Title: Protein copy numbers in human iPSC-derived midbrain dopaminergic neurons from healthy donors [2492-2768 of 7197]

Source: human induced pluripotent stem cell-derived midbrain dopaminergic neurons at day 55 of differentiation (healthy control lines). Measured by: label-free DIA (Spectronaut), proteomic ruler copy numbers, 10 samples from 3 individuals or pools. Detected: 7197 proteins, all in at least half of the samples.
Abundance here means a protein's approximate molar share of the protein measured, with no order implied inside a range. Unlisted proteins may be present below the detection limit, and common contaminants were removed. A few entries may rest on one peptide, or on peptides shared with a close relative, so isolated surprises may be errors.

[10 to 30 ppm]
AAGAB (Alpha- and gamma-adaptin-binding protein p34); AARSD1 (Alanyl-tRNA editing protein Aarsd1); ABHD12 (Lysophosphatidylserine lipase ABHD12); ABI2 (Abl interactor 2); ACAD9 (Complex I assembly factor ACAD9, mitochondrial); ACBD3 (Golgi resident protein GCP60); ACSL4 (Long-chain-fatty-acid--CoA ligase 4); ADAR (Double-stranded RNA-specific adenosine deaminase); ADD3 (Gamma-adducin); ADI1 (Acireductone dioxygenase); AGL (Glycogen debranching enzyme).
AHCYL1 (S-adenosylhomocysteine hydrolase-like protein 1); AKAP8L (A-kinase anchor protein 8-like); AKT1S1 (Proline-rich AKT1 substrate 1); ALDH1L1 (Cytosolic 10-formyltetrahydrofolate dehydrogenase); ANAPC2 (Anaphase-promoting complex subunit 2); APOL2 (Apolipoprotein L2); ARFGAP2 (ADP-ribosylation factor GTPase-activating protein 2); ARFIP1 (Arfaptin-1); ARIH1 (E3 ubiquitin-protein ligase ARIH1); ARMCX1 (Armadillo repeat-containing X-linked protein 1); ARSB (Arylsulfatase B).
ASPH (Aspartyl/asparaginyl beta-hydroxylase); ASRGL1 (Isoaspartyl peptidase/L-asparaginase); B9D2 (B9 domain-containing protein 2); BAD (Bcl2-associated agonist of cell death); BAG2 (BAG family molecular chaperone regulator 2); BCAP31 (B-cell receptor-associated protein 31); BCKDHA (2-oxoisovalerate dehydrogenase subunit alpha, mitochondrial); BEND7 (BEN domain-containing protein 7); BLOC1S1 (Biogenesis of lysosome-related organelles complex 1 subunit 1); BLOC1S3 (Biogenesis of lysosome-related organelles complex 1 subunit 3); BMP1 (Bone morphogenetic protein 1).
BOD1 (Biorientation of chromosomes in cell division protein 1); BORCS5 (BLOC-1-related complex subunit 5); C11orf54 (Ester hydrolase C11orf54); C6orf120 (UPF0669 protein C6orf120); CACNA2D2 (Voltage-dependent calcium channel subunit alpha-2/delta-2); CALD1 (Caldesmon); CCDC12 (Coiled-coil domain-containing protein 12); CCDC134 (Coiled-coil domain-containing protein 134); CCDC137 (Coiled-coil domain-containing protein 137); CDC73 (Parafibromin); CDK1 (Cyclin-dependent kinase 1).
CDK11B (Cyclin-dependent kinase 11B); CELF4 (CUGBP Elav-like family member 4); CHLSN (Protein cholesin); CHMP2B (Charged multivesicular body protein 2b); CLASP2 (CLIP-associating protein 2); CLEC16A (Protein CLEC16A); CLINT1 (Clathrin interactor 1); CLIP2 (CAP-Gly domain-containing linker protein 2); CLN5 (Bis(monoacylglycero)phosphate synthase CLN5); CLVS2 (Clavesin-2); CNIH2 (Protein cornichon homolog 2).
CNTN1 (Contactin-1); COA7 (Cytochrome c oxidase assembly factor 7); COMMD5 (COMM domain-containing protein 5); COPG2 (Coatomer subunit gamma-2); COQ7 (NADPH-dependent 3-demethoxyubiquinone 3-hydroxylase, mitochondrial); CORO2B (Coronin-2B); CUL2 (Cullin-2); CUL4B (Cullin-4B); CWC15 (Spliceosome-associated protein CWC15 homolog); DBT (Lipoamide acyltransferase component of branched-chain alpha-keto acid dehydrogenase complex, mitochondrial); DCLK2 (Serine/threonine-protein kinase DCLK2).
DCUN1D5 (DCN1-like protein 5); DENND4A (C-myc promoter-binding protein); DGUOK (Deoxyguanosine kinase, mitochondrial); DIRAS1 (GTP-binding protein Di-Ras1); DNAJC3 (DnaJ homolog subfamily C member 3); DNM1 (Dynamin-1); DNM3 (Dynamin-3); DNPEP (Aspartyl aminopeptidase); DPH5 (Diphthine methyl ester synthase); EDC3 (Enhancer of mRNA-decapping protein 3); EFCAB5 (EF-hand calcium-binding domain-containing protein 5).
EFHD1 (EF-hand domain-containing protein D1); EFNB1 (Ephrin-B1); EIF2A (Eukaryotic translation initiation factor 2A); EIF4EBP2 (Eukaryotic translation initiation factor 4E-binding protein 2); ELP3 (Elongator complex protein 3); EMC8 (ER membrane protein complex subunit 8); EML4 (Echinoderm microtubule-associated protein-like 4); EPHB2 (Ephrin type-B receptor 2); EPHX2 (Bifunctional epoxide hydrolase 2); EPS15L1 (Epidermal growth factor receptor substrate 15-like 1); EXOC4 (Exocyst complex component 4).
EXOSC4 (Exosome complex component RRP41); FAHD2A (Oxaloacetate tautomerase FAHD2A, mitochondrial); FAM169A (Soluble lamin-associated protein of 75 kDa); FAM32A (Protein FAM32A); FBXO2 (F-box only protein 2); FBXW9 (F-box/WD repeat-containing protein 9); FDX1 (Adrenodoxin, mitochondrial); FIBP (Acidic fibroblast growth factor intracellular-binding protein); FKBP7 (Peptidyl-prolyl cis-trans isomerase FKBP7); FLNC (Filamin-C); FN3KRP (Ketosamine-3-kinase).
FNTA (Protein farnesyltransferase/geranylgeranyltransferase type-1 subunit alpha); FRG1 (Protein FRG1); FSTL1 (Follistatin-related protein 1); FXR2 (RNA-binding protein FXR2); GFM1 (Elongation factor G, mitochondrial); GFOD2 (Glucose-fructose oxidoreductase domain-containing protein 2); GHITM (Growth hormone-inducible transmembrane protein); GLTP (Glycolipid transfer protein); GNB4 (Guanine nucleotide-binding protein subunit beta-4); GOLPH3 (Golgi phosphoprotein 3); GPAA1 (GPI-anchor transamidase component GPAA1).
GRSF1 (G-rich sequence factor 1); HAT1 (Histone acetyltransferase type B catalytic subunit); HMG20A (High mobility group protein 20A); HOOK2 (Protein Hook homolog 2); HTATSF1 (17S U2 SnRNP complex component HTATSF1); IMP3 (U3 small nucleolar ribonucleoprotein protein IMP3); ITM2B (Integral membrane protein 2B); ITM2C (Integral membrane protein 2C); KDM1A (Lysine-specific histone demethylase 1A); KIAA1143 (Uncharacterized protein KIAA1143); KLC2 (Kinesin light chain 2).
KPNA4 (Importin subunit alpha-3); KPNA6 (Importin subunit alpha-7); KRT18 (Keratin, type I cytoskeletal 18); LDAH (Lipid droplet-associated hydrolase); LMO3 (LIM domain only protein 3); LSM14B (Protein LSM14 homolog B); LUC7L3 (Luc7-like protein 3); LXN (Latexin); LYSMD1 (LysM and putative peptidoglycan-binding domain-containing protein 1); MAOB (Amine oxidase [flavin-containing] B); MAP4K5 (Mitogen-activated protein kinase kinase kinase kinase 5).
MAP7D1 (MAP7 domain-containing protein 1); MAPK10 (Mitogen-activated protein kinase 10); MCCC2 (Methylcrotonoyl-CoA carboxylase beta chain, mitochondrial); MCEE (Methylmalonyl-CoA epimerase, mitochondrial); MCU (Calcium uniporter protein, mitochondrial); MEX3A (RNA-binding protein MEX3A); MORF4L1 (Mortality factor 4-like protein 1); MRPL1 (Large ribosomal subunit protein uL1m); MRPL13 (Large ribosomal subunit protein uL13m); MRPL16 (Large ribosomal subunit protein uL16m); MRPL2 (Large ribosomal subunit protein uL2m).
MRPL28 (Large ribosomal subunit protein bL28m); MRPL37 (Large ribosomal subunit protein mL37); MRPL9 (Large ribosomal subunit protein bL9m); MRPS25 (Small ribosomal subunit protein mS25); MRRF (Ribosome-recycling factor, mitochondrial); MTFP1 (Mitochondrial fission process protein 1); MTFR1L (Mitochondrial fission regulator 1-like); NAA20 (N-alpha-acetyltransferase 20); NAP1L5 (Nucleosome assembly protein 1-like 5); NARS2 (Asparaginyl-tRNA synthetase); NCBP2AS2 (Protein NCBP2AS2).
NCDN (Neurochondrin); NECAP2 (Adaptin ear-binding coat-associated protein 2); NECTIN2 (Nectin-2); NEK7 (Serine/threonine-protein kinase Nek7); NKX2-1 (Homeobox protein Nkx-2.1); NME4 (Nucleoside diphosphate kinase, mitochondrial); NOL4L (Nucleolar protein 4-like); NPM3 (Nucleoplasmin-3); NRF1 (Nuclear respiratory factor 1); NTMT1 (N-terminal Xaa-Pro-Lys N-methyltransferase 1); NUCKS1 (Nuclear ubiquitous casein and cyclin-dependent kinase substrate 1).
NUP62 (Nuclear pore glycoprotein p62); OPA1 (Dynamin-like GTPase OPA1, mitochondrial); PAPSS2 (Bifunctional 3'-phosphoadenosine 5'-phosphosulfate synthase 2); PCYT1B (Choline-phosphate cytidylyltransferase B); PCYT2 (Ethanolamine-phosphate cytidylyltransferase); PDF (Peptide deformylase, mitochondrial); PDK3 ([Pyruvate dehydrogenase (acetyl-transferring)] kinase isozyme 3, mitochondrial); PDP1 ([Pyruvate dehydrogenase [acetyl-transferring]]-phosphatase 1, mitochondrial); PFAS (Phosphoribosylformylglycinamidine synthase); PIP4K2A (Phosphatidylinositol 5-phosphate 4-kinase type-2 alpha); PIP5K1A (Phosphatidylinositol 4-phosphate 5-kinase type-1 alpha).
PLOD1 (Procollagen-lysine,2-oxoglutarate 5-dioxygenase 1); PLOD3 (Multifunctional procollagen lysine hydroxylase and glycosyltransferase LH3); PLXNA1 (Plexin-A1); PLXNA4 (Plexin-A4); PNMA2 (Paraneoplastic antigen Ma2); POLB (DNA polymerase beta); POLDIP2 (Polymerase delta-interacting protein 2); POLR2J/POLR2J2/POLR2J3 (DNA-directed RNA polymerase II subunit RPB11-a); POLR2M (DNA-directed RNA polymerase II subunit GRINL1A, isoforms 4/5); PPP1R18 (Phostensin); PPP4C (Serine/threonine-protein phosphatase 4 catalytic subunit).
PRKACA (cAMP-dependent protein kinase catalytic subunit alpha); PRKAG2 (5'-AMP-activated protein kinase subunit gamma-2); PRPF31 (U4/U6 small nuclear ribonucleoprotein Prp31); PRPF40A (Pre-mRNA-processing factor 40 homolog A); PRPS2 (Ribose-phosphate pyrophosphokinase 2); PRTFDC1 (Phosphoribosyltransferase domain-containing protein 1); PTGR2 (Prostaglandin reductase 2); PURA (Transcriptional activator protein Pur-alpha); PYCR3 (Pyrroline-5-carboxylate reductase 3); QTRT1 (Queuine tRNA-ribosyltransferase catalytic subunit 1); RAB33B (Ras-related protein Rab-33B).
RAD23A (UV excision repair protein RAD23 homolog A); RBM4B (RNA-binding protein 4B); REXO2 (Oligoribonuclease, mitochondrial); RFC4 (Replication factor C subunit 4); RFC5 (Replication factor C subunit 5); RMDN3 (Regulator of microtubule dynamics protein 3); RPA1 (Replication protein A 70 kDa DNA-binding subunit); RPLP1 (Large ribosomal subunit protein P1); RPP25L (Ribonuclease P protein subunit p25-like protein); RPS4Y1 (Small ribosomal subunit protein eS4, Y isoform 1); RPS6KB2 (Ribosomal protein S6 kinase beta-2).
SAP30BP (SAP30-binding protein); SCAMP3 (Secretory carrier-associated membrane protein 3); SCD5 (Stearoyl-CoA desaturase 5); SCFD1 (Sec1 family domain-containing protein 1); SCRN2 (Secernin-2); SDCBP (Syntenin-1); SEC23IP (SEC23-interacting protein); SEC61A2 (Protein transport protein Sec61 subunit alpha isoform 2); SEH1L (Nucleoporin SEH1); SERPINB8 (Serpin B8); SGPL1 (Sphingosine-1-phosphate lyase 1).
SH3PXD2B (SH3 and PX domain-containing protein 2B); SIAE (Sialate O-acetylesterase); SIRT2 (NAD-dependent protein deacetylase sirtuin-2); SLC2A3 (Solute carrier family 2, facilitated glucose transporter member 3); SMAP2 (Stromal membrane-associated protein 2); SMARCA5 (SWI/SNF-related matrix-associated actin-dependent regulator of chromatin subfamily A member 5); SMC1B (Structural maintenance of chromosomes protein 1B); SMC3 (Structural maintenance of chromosomes protein 3); SNF8 (Vacuolar-sorting protein SNF8); SNRNP200 (U5 small nuclear ribonucleoprotein 200 kDa helicase); SNX15 (Sorting nexin-15).
SNX30 (Sorting nexin-30); SNX5 (Sorting nexin-5); SPA17 (Sperm surface protein Sp17); SRP19 (Signal recognition particle 19 kDa protein); SRRM1 (Serine/arginine repetitive matrix protein 1); STK26 (Serine/threonine-protein kinase 26); STK39 (STE20/SPS1-related proline-alanine-rich protein kinase); STX8 (Syntaxin-8); SUCLG2 (Succinate--CoA ligase [GDP-forming] subunit beta, mitochondrial); SUMF2 (Inactive C-alpha-formylglycine-generating enzyme 2); SYT11 (Synaptotagmin-11).
TARS3 (Threonine--tRNA ligase 2, cytoplasmic); TATDN1 (Deoxyribonuclease TATDN1); TBC1D17 (TBC1 domain family member 17); TBCD (Tubulin-specific chaperone D); TBL2 (Transducin beta-like protein 2); TBPL1 (TATA box-binding protein-like 1); TCEAL1 (Transcription elongation factor A protein-like 1); TEX264 (Testis-expressed protein 264); THOC6 (THO complex subunit 6); THOP1 (Thimet oligopeptidase); THTPA (Thiamine-triphosphatase).
TIMM10 (Mitochondrial import inner membrane translocase subunit Tim10); TIMM8A (Mitochondrial import inner membrane translocase subunit Tim8 A); TLE5 (TLE family member 5); TM9SF2 (Transmembrane 9 superfamily member 2); TMBIM6 (Bax inhibitor 1); TMEM106B (Transmembrane protein 106B); TMOD3 (Tropomodulin-3); TOR1A (Torsin-1A); TPRKB (EKC/KEOPS complex subunit TPRKB); TRNT1 (CCA tRNA nucleotidyltransferase 1, mitochondrial); TTLL12 (Tubulin--tyrosine ligase-like protein 12).
TUBB3 (Tubulin beta-3 chain); TUSC3 (Dolichyl-diphosphooligosaccharide--protein glycosyltransferase subunit TUSC3); UBAP2L (Ubiquitin-associated protein 2-like); UBE2F (NEDD8-conjugating enzyme UBE2F); USP10 (Ubiquitin carboxyl-terminal hydrolase 10); USP39 (Ubiquitin carboxyl-terminal hydrolase 39); VAMP4 (Vesicle-associated membrane protein 4); XPR1 (Solute carrier family 53 member 1); XRCC1 (DNA repair protein XRCC1); YTHDF2 (YTH domain-containing family protein 2); ZNF22 (Zinc finger protein 22).
ZNF346 (Zinc finger protein 346); ZNF579 (Zinc finger protein 579).